# APZ42_031794 (Delta(24)-sterol reductase), Daphnia magna [A0A0P5YK95]

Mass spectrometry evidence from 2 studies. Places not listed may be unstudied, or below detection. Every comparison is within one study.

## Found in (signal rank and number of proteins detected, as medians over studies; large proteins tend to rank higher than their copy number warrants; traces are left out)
- gut — no. 340 of 5000 (1 study)
- whole body — no. 630 of 4400 (1 study)
- whole organism — no. 680 of 2300 (1 study)